**SCO2065 (DUF2252 domain-containing protein) in Streptomyces coelicolor**

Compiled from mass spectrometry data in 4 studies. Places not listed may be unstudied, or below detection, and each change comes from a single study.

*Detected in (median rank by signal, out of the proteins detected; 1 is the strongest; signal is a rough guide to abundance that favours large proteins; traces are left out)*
cultured cells  #210 of 1900 (3 studies, 96 to 880)

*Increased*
mycelium of Streptomyces coelicolor M1152 from batch fermentations; 65 h vs 33 h after inoculation (after vs before phosphate depletion): 3.6× (n=3)
Streptomyces coelicolor colonies grown on SFM agar; strain 2H1A vs wild type: 2.3× (n=3)
Streptomyces coelicolor colonies grown on SFM agar; strain 2H1I vs wild type: 4.2× (n=3)
Streptomyces coelicolor colonies grown on SFM agar; strain 8H1B vs wild type: 2.5× (n=3)
Streptomyces coelicolor colonies grown on SFM agar; strain 9H1A vs wild type: 4.1× (n=3)
Streptomyces coelicolor colonies grown on SFM agar; strain 9H1B vs wild type: 2.2× (n=3)